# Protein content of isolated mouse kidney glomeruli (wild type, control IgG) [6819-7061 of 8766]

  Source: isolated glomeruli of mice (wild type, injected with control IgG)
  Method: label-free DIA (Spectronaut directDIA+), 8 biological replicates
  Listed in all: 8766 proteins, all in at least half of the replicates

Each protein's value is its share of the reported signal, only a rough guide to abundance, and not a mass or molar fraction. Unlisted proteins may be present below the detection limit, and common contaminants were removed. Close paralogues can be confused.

| Rank | Gene | Name | Amount (ppm) | Detected in |
| --- | --- | --- | --- | --- |
| 6819 | Slc25a32 | Solute carrier family 25 member 32 | 3.7 | 8/8 |
| 6820 | Clcn3 | H(+)/Cl(-) exchange transporter 3 | 3.7 | 8/8 |
| 6821 | Sowahd | Ankyrin repeat domain-containing protein SOWAHD | 3.7 | 8/8 |
| 6822 | Maged1 | Melanoma-associated antigen D1 | 3.7 | 8/8 |
| 6823 | Kansl3 | KAT8 regulatory NSL complex subunit 3 | 3.7 | 8/8 |
| 6824 | Mcl1 | Induced myeloid leukemia cell differentiation protein Mcl-1 homolog | 3.7 | 8/8 |
| 6825 | Rgs12 | Regulator of G-protein signaling 12 | 3.7 | 8/8 |
| 6826 | Synpo2 | Synaptopodin-2 | 3.7 | 8/8 |
| 6827 | Ctnna3 | Catenin alpha-3 | 3.7 | 8/8 |
| 6828 | Wdr4 | tRNA (guanine-N(7)-)-methyltransferase non-catalytic subunit WDR4 | 3.7 | 8/8 |
| 6829 | Pkia | cAMP-dependent protein kinase inhibitor alpha | 3.7 | 8/8 |
| 6830 | Glrx2 | Glutaredoxin-2, mitochondrial | 3.7 | 8/8 |
| 6831 | Elac1 | Zinc phosphodiesterase ELAC protein 1 | 3.7 | 8/8 |
| 6832 | Ifi207 | Interferon activated gene 207 | 3.7 | 7/8 |
| 6833 | Ccdc88a | Girdin | 3.7 | 8/8 |
| 6834 | Lsr | Lipolysis-stimulated lipoprotein receptor | 3.7 | 8/8 |
| 6835 | Med29 | Mediator of RNA polymerase II transcription subunit 29 | 3.7 | 8/8 |
| 6836 | Dse | Dermatan-sulfate epimerase | 3.7 | 8/8 |
| 6837 | Mad2l1bp | MAD2L1-binding protein | 3.7 | 8/8 |
| 6838 | Epc1 | Enhancer of polycomb homolog 1 | 3.7 | 8/8 |
| 6839 | Efcab7 | EF-hand calcium-binding domain-containing protein 7 | 3.7 | 4/8 |
| 6840 | Lipt1 | Lipoyl amidotransferase LIPT1, mitochondrial | 3.7 | 8/8 |
| 6841 | Fn3k | Fructosamine-3-kinase | 3.7 | 8/8 |
| 6842 | Ripk2 | Receptor-interacting serine/threonine-protein kinase 2 | 3.7 | 8/8 |
| 6843 | Msantd4 | Myb/SANT-like DNA-binding domain-containing protein 4 | 3.7 | 8/8 |
| 6844 | Rcc1l | RCC1-like G exchanging factor-like protein | 3.7 | 8/8 |
| 6845 | Psmf1 | Proteasome inhibitor PI31 subunit | 3.7 | 8/8 |
| 6846 | Ptgir | Prostacyclin receptor | 3.7 | 8/8 |
| 6847 | Derpc | Decreased expression in renal and prostate cancer protein | 3.7 | 8/8 |
| 6848 | Tmem68 | DGAT1/2-independent enzyme synthesizing storage lipids | 3.7 | 8/8 |
| 6849 | Fstl1 | Follistatin-related protein 1 | 3.7 | 8/8 |
| 6850 | Wdr73 | Integrator complex assembly factor WDR73 | 3.7 | 8/8 |
| 6851 | Rmdn2 | Regulator of microtubule dynamics protein 2 | 3.7 | 8/8 |
| 6852 | Armh3 | Armadillo-like helical domain-containing protein 3 | 3.7 | 8/8 |
| 6853 | Gtpbp6 | Putative GTP-binding protein 6 | 3.7 | 8/8 |
| 6854 | Ppp1r14b | Protein phosphatase 1 regulatory subunit 14B | 3.7 | 8/8 |
| 6855 | Hgh1 | Protein HGH1 homolog | 3.7 | 7/8 |
| 6856 | Lox | Protein-lysine 6-oxidase | 3.7 | 8/8 |
| 6857 | Gpr155 | Lysosomal cholesterol signaling protein | 3.6 | 8/8 |
| 6858 | Gldc | Glycine dehydrogenase (decarboxylating), mitochondrial | 3.6 | 8/8 |
| 6859 | Dpf3 | Zinc finger protein DPF3 | 3.6 | 8/8 |
| 6860 | Limk1 | LIM domain kinase 1 | 3.6 | 8/8 |
| 6861 | Dnajc25 | DnaJ homolog subfamily C member 25 | 3.6 | 8/8 |
| 6862 | Mrpl23 | Large ribosomal subunit protein uL23m | 3.6 | 8/8 |
| 6863 | Actr5 | Actin-related protein 5 | 3.6 | 8/8 |
| 6864 | Borcs5 | BLOC-1-related complex subunit 5 | 3.6 | 8/8 |
| 6865 | Dcun1d2 | DCN1-like protein 2 | 3.6 | 8/8 |
| 6866 | Znhit2 | Zinc finger HIT domain-containing protein 2 | 3.6 | 8/8 |
| 6867 | Nemp1 | Nuclear envelope integral membrane protein 1 | 3.6 | 8/8 |
| 6868 | Nudt18 | 8-oxo-dGDP phosphatase NUDT18 | 3.6 | 8/8 |
| 6869 | Tacstd2 | Tumor-associated calcium signal transducer 2 | 3.6 | 8/8 |
| 6870 | Tprn | Taperin | 3.6 | 8/8 |
| 6871 | Slc25a19 | Mitochondrial thiamine pyrophosphate carrier | 3.6 | 8/8 |
| 6872 | Inpp4b | Type II inositol 3,4-bisphosphate 4-phosphatase | 3.6 | 8/8 |
| 6873 | Fbxl15 | F-box/LRR-repeat protein 15 | 3.6 | 8/8 |
| 6874 | Dnph1 | 5-hydroxymethyl-dUMP N-hydrolase | 3.6 | 8/8 |
| 6875 | Syn2 | Synapsin-2 | 3.6 | 8/8 |
| 6876 | Wdr76 | WD repeat-containing protein 76 | 3.6 | 8/8 |
| 6877 | Nedd9 | Enhancer of filamentation 1 | 3.6 | 8/8 |
| 6878 | Srebf2 | Sterol regulatory element-binding protein 2 | 3.6 | 8/8 |
| 6879 | Cdk7 | Cyclin-dependent kinase 7 | 3.6 | 8/8 |
| 6880 | Ca1 | Carbonic anhydrase 1 | 3.6 | 8/8 |
| 6881 | Abl2 | Tyrosine-protein kinase ABL2 | 3.6 | 8/8 |
| 6882 | Camlg | Guided entry of tail-anchored proteins factor CAMLG | 3.6 | 8/8 |
| 6883 | Uroc1 | Urocanate hydratase | 3.6 | 8/8 |
| 6884 | Eif1ad | Probable RNA-binding protein EIF1AD | 3.6 | 8/8 |
| 6885 | Dcun1d5 | DCN1-like protein 5 | 3.6 | 8/8 |
| 6886 | Gas2l1 | GAS2-like protein 1 | 3.6 | 8/8 |
| 6887 | Taf3 | Transcription initiation factor TFIID subunit 3 | 3.6 | 8/8 |
| 6888 | Tarbp2 | RISC-loading complex subunit TARBP2 | 3.6 | 8/8 |
| 6889 | Setdb1 | Histone-lysine N-methyltransferase SETDB1 | 3.6 | 8/8 |
| 6890 | Lhpp | Phospholysine phosphohistidine inorganic pyrophosphate phosphatase | 3.6 | 8/8 |
| 6891 | Adck5 | Uncharacterized aarF domain-containing protein kinase 5 | 3.6 | 8/8 |
| 6892 | Cd44 | CD44 antigen | 3.6 | 8/8 |
| 6893 | Thsd1 | Thrombospondin type-1 domain-containing protein 1 | 3.6 | 6/8 |
| 6894 | Camkk2 | Calcium/calmodulin-dependent protein kinase kinase 2 | 3.6 | 8/8 |
| 6895 | Pptc7 | Protein phosphatase PTC7 homolog | 3.6 | 8/8 |
| 6896 | Ubr7 | Putative E3 ubiquitin-protein ligase UBR7 | 3.6 | 8/8 |
| 6897 | Ubl7 | Ubiquitin-like protein 7 | 3.6 | 8/8 |
| 6898 | Tmem129 | E3 ubiquitin-protein ligase TM129 | 3.6 | 8/8 |
| 6899 | Ttc19 | Tetratricopeptide repeat protein 19, mitochondrial | 3.6 | 8/8 |
| 6900 | Zmat4 | Zinc finger matrin-type protein 4 | 3.6 | 8/8 |
| 6901 | Ctsh | Pro-cathepsin H | 3.6 | 8/8 |
| 6902 | Sp2 | Transcription factor Sp2 | 3.6 | 8/8 |
| 6903 | Iffo1 | Non-homologous end joining factor IFFO1 | 3.6 | 8/8 |
| 6904 | Pus10 | tRNA pseudouridine synthase Pus10 | 3.6 | 8/8 |
| 6905 | Haus4 | HAUS augmin-like complex subunit 4 | 3.6 | 8/8 |
| 6906 | Inpp5k | Inositol polyphosphate 5-phosphatase K | 3.6 | 8/8 |
| 6907 | Abhd1 | Protein ABHD1 | 3.6 | 8/8 |
| 6908 | Slc22a23 | Solute carrier family 22 member 23 | 3.6 | 8/8 |
| 6909 | Ifi30 | Gamma-interferon-inducible lysosomal thiol reductase | 3.6 | 8/8 |
| 6910 | Mb | Myoglobin | 3.6 | 6/8 |
| 6911 | Paxbp1 | PAX3- and PAX7-binding protein 1 | 3.6 | 8/8 |
| 6912 | Ccdc61 | Centrosomal protein CCDC61 | 3.5 | 8/8 |
| 6913 | Angptl6 | Angiopoietin-related protein 6 | 3.5 | 8/8 |
| 6914 | Nacc2 | Nucleus accumbens-associated protein 2 | 3.5 | 8/8 |
| 6915 | Ncor1 | Nuclear receptor corepressor 1 | 3.5 | 8/8 |
| 6916 | Smc6 | Structural maintenance of chromosomes protein 6 | 3.5 | 8/8 |
| 6917 | Smo | Protein smoothened | 3.5 | 8/8 |
| 6918 | Ift74 | Intraflagellar transport protein 74 homolog | 3.5 | 8/8 |
| 6919 | Misp3 | MISP family member 3 | 3.5 | 8/8 |
| 6920 | Pick1 | PRKCA-binding protein | 3.5 | 8/8 |
| 6921 | Kansl2 | KAT8 regulatory NSL complex subunit 2 | 3.5 | 8/8 |
| 6922 | Hpd | 4-hydroxyphenylpyruvate dioxygenase | 3.5 | 8/8 |
| 6923 | Hsd11b1 | 11-beta-hydroxysteroid dehydrogenase 1 | 3.5 | 8/8 |
| 6924 | Sars2 | Serine--tRNA ligase, mitochondrial | 3.5 | 8/8 |
| 6925 | Recql5 | ATP-dependent DNA helicase Q5 | 3.5 | 8/8 |
| 6926 | Piezo2 | Piezo-type mechanosensitive ion channel component 2 | 3.5 | 8/8 |
| 6927 | Ccdc9b | Coiled-coil domain-containing protein 9B | 3.5 | 8/8 |
| 6928 | Galnt14 | Polypeptide N-acetylgalactosaminyltransferase 14 | 3.5 | 8/8 |
| 6929 | Nktr | NK-tumor recognition protein | 3.5 | 8/8 |
| 6930 | Nup42 | Nucleoporin NUP42 | 3.5 | 8/8 |
| 6931 | Mysm1 | Deubiquitinase MYSM1 | 3.5 | 8/8 |
| 6932 | Arhgap39 | Rho GTPase-activating protein 39 | 3.5 | 8/8 |
| 6933 | Cwf19l2 | CWF19-like protein 2 | 3.5 | 8/8 |
| 6934 | Adam23 | Disintegrin and metalloproteinase domain-containing protein 23 | 3.5 | 6/8 |
| 6935 | Smg9 | Nonsense-mediated mRNA decay factor SMG9 | 3.5 | 8/8 |
| 6936 | Rpap1 | RNA polymerase II-associated protein 1 | 3.5 | 8/8 |
| 6937 | Abhd13 | Protein ABHD13 | 3.5 | 8/8 |
| 6938 | Tsen2 | tRNA-splicing endonuclease subunit Sen2 | 3.5 | 8/8 |
| 6939 | Pde10a | cAMP and cAMP-inhibited cGMP 3',5'-cyclic phosphodiesterase 10A | 3.5 | 8/8 |
| 6940 | Hsd3b7 | 3 beta-hydroxysteroid dehydrogenase type 7 | 3.5 | 8/8 |
| 6941 | Dgkq | Diacylglycerol kinase theta | 3.5 | 8/8 |
| 6942 | Yipf6 | Protein YIPF6 | 3.5 | 8/8 |
| 6943 | Psme4 | Proteasome activator complex subunit 4 | 3.5 | 8/8 |
| 6944 | Ldb2 | LIM domain-binding protein 2 | 3.5 | 8/8 |
| 6945 | Enpp1 | Ectonucleotide pyrophosphatase/phosphodiesterase family member 1 | 3.5 | 8/8 |
| 6946 | Abcb9 | ABC-type oligopeptide transporter ABCB9 | 3.5 | 8/8 |
| 6947 | Slc47a1 | Multidrug and toxin extrusion protein 1 | 3.5 | 8/8 |
| 6948 | Zc3h12a | Endoribonuclease ZC3H12A | 3.5 | 8/8 |
| 6949 | Map2 | Microtubule-associated protein 2 | 3.5 | 8/8 |
| 6950 | Cbx4 | E3 SUMO-protein ligase CBX4 | 3.5 | 8/8 |
| 6951 | Mrps11 | Small ribosomal subunit protein uS11m | 3.5 | 8/8 |
| 6952 | Qsox1 | Sulfhydryl oxidase 1 | 3.5 | 8/8 |
| 6953 | Ppp4r3b | Serine/threonine-protein phosphatase 4 regulatory subunit 3B | 3.5 | 8/8 |
| 6954 | Hmgn3 | High mobility group nucleosome-binding domain-containing protein 3 | 3.5 | 8/8 |
| 6955 | Leng8 | Leukocyte receptor cluster member 8 homolog | 3.5 | 8/8 |
| 6956 | Lgmn | Legumain | 3.5 | 8/8 |
| 6957 | Map3k7 | Mitogen-activated protein kinase kinase kinase 7 | 3.5 | 8/8 |
| 6958 | Pex6 | Peroxisomal ATPase PEX6 | 3.5 | 8/8 |
| 6959 | Atp10d | Phospholipid-transporting ATPase VD | 3.5 | 8/8 |
| 6960 | Slc35f6 | Solute carrier family 35 member F6 | 3.5 | 8/8 |
| 6961 | Nol4l | Nucleolar protein 4-like | 3.5 | 8/8 |
| 6962 | Nr2f1 | COUP transcription factor 1 | 3.5 | 8/8 |
| 6963 | Zmym3 | Zinc finger MYM-type protein 3 | 3.5 | 8/8 |
| 6964 | Gtf2h2 | General transcription factor IIH subunit 2 | 3.5 | 8/8 |
| 6965 | Q8R092 | Protein C1orf43 homolog | 3.5 | 8/8 |
| 6966 | Dhrs13 | Dehydrogenase/reductase SDR family member 13 | 3.5 | 8/8 |
| 6967 | Taf4 | TATA-box binding protein associated factor 4 | 3.5 | 8/8 |
| 6968 | Daxx | Death domain-associated protein 6 | 3.5 | 8/8 |
| 6969 | Pcgf1 | Polycomb group RING finger protein 1 | 3.4 | 8/8 |
| 6970 | Gle1 | mRNA export factor GLE1 | 3.4 | 8/8 |
| 6971 | Znf672 | Zinc finger protein 672 | 3.4 | 8/8 |
| 6972 | Secisbp2l | Selenocysteine insertion sequence-binding protein 2-like | 3.4 | 8/8 |
| 6973 | Zcchc17 | Zinc finger CCHC domain-containing protein 17 | 3.4 | 8/8 |
| 6974 | Ero1b | ERO1-like protein beta | 3.4 | 8/8 |
| 6975 | Cep41 | Centrosomal protein of 41 kDa | 3.4 | 8/8 |
| 6976 | Rps6kc1 | Ribosomal protein S6 kinase delta-1 | 3.4 | 8/8 |
| 6977 | Trim35 | E3 ubiquitin-protein ligase TRIM35 | 3.4 | 8/8 |
| 6978 | Trappc2 | Trafficking protein particle complex subunit 2 | 3.4 | 8/8 |
| 6979 | Pcf11 | Pre-mRNA cleavage complex 2 protein Pcf11 | 3.4 | 8/8 |
| 6980 | Tmem177 | Transmembrane protein 177 | 3.4 | 8/8 |
| 6981 | Sestd1 | SEC14 domain and spectrin repeat-containing protein 1 | 3.4 | 8/8 |
| 6982 | Pde4d | 3',5'-cyclic-AMP phosphodiesterase 4D | 3.4 | 8/8 |
| 6983 | Txlng | Gamma-taxilin | 3.4 | 8/8 |
| 6984 | Ap3s2 | AP-3 complex subunit sigma-2 | 3.4 | 8/8 |
| 6985 | Fars2 | Phenylalanine--tRNA ligase, mitochondrial | 3.4 | 8/8 |
| 6986 | C1qtnf7 | Complement C1q tumor necrosis factor-related protein 7 | 3.4 | 8/8 |
| 6987 | Ttc36 | Tetratricopeptide repeat protein 36 | 3.4 | 7/8 |
| 6988 | Tnfaip1 | BTB/POZ domain-containing adapter for CUL3-mediated RhoA degradation protein 2 | 3.4 | 8/8 |
| 6989 | Grip2 | Glutamate receptor interacting protein 2 | 3.4 | 8/8 |
| 6990 | Crmp1 | Dihydropyrimidinase-related protein 1 | 3.4 | 8/8 |
| 6991 | Il16 | Pro-interleukin-16 | 3.4 | 8/8 |
| 6992 | Rbpms2 | RNA-binding protein with multiple splicing 2 | 3.4 | 8/8 |
| 6993 | Mthfsd | Methenyltetrahydrofolate synthase domain-containing protein | 3.4 | 8/8 |
| 6994 | Rab27b | Ras-related protein Rab-27B | 3.4 | 8/8 |
| 6995 | Slu7 | Pre-mRNA-splicing factor SLU7 | 3.4 | 8/8 |
| 6996 | Znf48 | Zinc finger protein 48 | 3.4 | 8/8 |
| 6997 | Q9CR55 | UPF0547 protein C16orf87 homolog | 3.4 | 8/8 |
| 6998 | Prkn | E3 ubiquitin-protein ligase parkin | 3.4 | 8/8 |
| 6999 | Cebpz | CCAAT/enhancer-binding protein zeta | 3.4 | 8/8 |
| 7000 | Pex26 | Peroxisome assembly protein 26 | 3.4 | 8/8 |
| 7001 | Lpcat4 | Lysophospholipid acyltransferase LPCAT4 | 3.4 | 8/8 |
| 7002 | Wdr89 | WD repeat-containing protein 89 | 3.4 | 8/8 |
| 7003 | Ankrd40 | Ankyrin repeat domain-containing protein 40 | 3.4 | 8/8 |
| 7004 | Ncoa1 | Nuclear receptor coactivator 1 | 3.4 | 8/8 |
| 7005 | Acot4 | Peroxisomal succinyl-coenzyme A thioesterase | 3.4 | 8/8 |
| 7006 | Gpcpd1 | Glycerophosphocholine phosphodiesterase GPCPD1 | 3.4 | 8/8 |
| 7007 | Mtmr11 | Myotubularin-related protein 11 | 3.4 | 8/8 |
| 7008 | Slc35a2 | UDP-galactose translocator | 3.4 | 8/8 |
| 7009 | Ube2f | NEDD8-conjugating enzyme UBE2F | 3.4 | 8/8 |
| 7010 | Colec11 | Collectin-11 | 3.4 | 8/8 |
| 7011 | Rbm33 | RNA-binding protein 33 | 3.4 | 8/8 |
| 7012 | Fbxl17 | F-box/LRR-repeat protein 17 | 3.4 | 8/8 |
| 7013 | Klk1 | Kallikrein-1 | 3.4 | 7/8 |
| 7014 | Fam107a | Actin-associated protein FAM107A | 3.4 | 7/8 |
| 7015 | Cdadc1 | Cytidine and dCMP deaminase domain-containing protein 1 | 3.4 | 8/8 |
| 7016 | Cog8 | Conserved oligomeric Golgi complex subunit 8 | 3.4 | 8/8 |
| 7017 | Rnf113a1 | Ring finger protein 113A1 | 3.4 | 8/8 |
| 7018 | Strada | STE20-related kinase adapter protein alpha | 3.4 | 8/8 |
| 7019 | Clock | Circadian locomoter output cycles protein kaput | 3.4 | 8/8 |
| 7020 | Terf1 | Telomeric repeat-binding factor 1 | 3.4 | 8/8 |
| 7021 | Ino80c | INO80 complex subunit C | 3.4 | 8/8 |
| 7022 | Tab1 | TGF-beta-activated kinase 1 and MAP3K7-binding protein 1 | 3.3 | 8/8 |
| 7023 | Slc35c1 | GDP-fucose transporter 1 | 3.3 | 8/8 |
| 7024 | Taf6l | TAF6-like RNA polymerase II p300/CBP-associated factor-associated factor 65 kDa subunit 6L | 3.3 | 8/8 |
| 7025 | Bicd1 | Protein bicaudal D homolog 1 | 3.3 | 8/8 |
| 7026 | Dgke | Diacylglycerol kinase epsilon | 3.3 | 8/8 |
| 7027 | Sec11c | Signal peptidase complex catalytic subunit SEC11C | 3.3 | 8/8 |
| 7028 | Slc4a8 | Electroneutral sodium bicarbonate exchanger 1 | 3.3 | 6/8 |
| 7029 | Epha3 | Ephrin type-A receptor 3 | 3.3 | 7/8 |
| 7030 | Rnf13 | E3 ubiquitin-protein ligase RNF13 | 3.3 | 8/8 |
| 7031 | Prorsd1 | Prolyl-tRNA synthetase associated domain-containing protein 1 | 3.3 | 8/8 |
| 7032 | Ttc39b | Tetratricopeptide repeat protein 39B | 3.3 | 8/8 |
| 7033 | Trpc4ap | Short transient receptor potential channel 4-associated protein | 3.3 | 8/8 |
| 7034 | Txndc11 | Thioredoxin domain-containing protein 11 | 3.3 | 6/8 |
| 7035 | Cox11 | Cytochrome c oxidase assembly protein COX11, mitochondrial | 3.3 | 8/8 |
| 7036 | Sms | Spermine synthase | 3.3 | 8/8 |
| 7037 | Zfp180 | Zinc finger protein 180 | 3.3 | 8/8 |
| 7038 | Srpk1 | SRSF protein kinase 1 | 3.3 | 8/8 |
| 7039 | Vps37b | Vacuolar protein sorting-associated protein 37B | 3.3 | 8/8 |
| 7040 | Tmc8 | Transmembrane channel-like protein 8 | 3.3 | 8/8 |
| 7041 | Cdc37l1 | Hsp90 co-chaperone Cdc37-like 1 | 3.3 | 8/8 |
| 7042 | Zfp715 | Zinc finger protein 715 | 3.3 | 8/8 |
| 7043 | Tsc1 | Hamartin | 3.3 | 8/8 |
| 7044 | Rrp8 | Ribosomal RNA-processing protein 8 | 3.3 | 8/8 |
| 7045 | Asb8 | Ankyrin repeat and SOCS box protein 8 | 3.3 | 8/8 |
| 7046 | Egfem1 | EGF-like and EMI domain-containing protein 1 | 3.3 | 8/8 |
| 7047 | Urgcp | Up-regulator of cell proliferation | 3.3 | 8/8 |
| 7048 | Tmed3 | Transmembrane emp24 domain-containing protein 3 | 3.3 | 8/8 |
| 7049 | Ap4s1 | AP-4 complex subunit sigma-1 | 3.3 | 8/8 |
| 7050 | Med16 | Mediator of RNA polymerase II transcription subunit 16 | 3.3 | 8/8 |
| 7051 | Emc4 | ER membrane protein complex subunit 4 | 3.3 | 8/8 |
| 7052 | Ap4e1 | AP-4 complex subunit epsilon-1 | 3.3 | 8/8 |
| 7053 | Erf | ETS domain-containing transcription factor ERF | 3.3 | 8/8 |
| 7054 | Pus7 | Pseudouridylate synthase 7 homolog | 3.3 | 8/8 |
| 7055 | Slc5a8 | Sodium-coupled monocarboxylate transporter 1 | 3.3 | 8/8 |
| 7056 | Mtss2 | Protein MTSS 2 | 3.3 | 8/8 |
| 7057 | Igfbp3 | Insulin-like growth factor-binding protein 3 | 3.3 | 8/8 |
| 7058 | Igkv9-120 | Immunoglobulin kappa chain variable 9-120 | 3.3 | 8/8 |
| 7059 | Klhl25 | Kelch-like protein 25 | 3.3 | 8/8 |
| 7060 | Tnrc6a | Trinucleotide repeat-containing gene 6A protein | 3.3 | 8/8 |
| 7061 | Dpcd | Protein DPCD | 3.3 | 8/8 |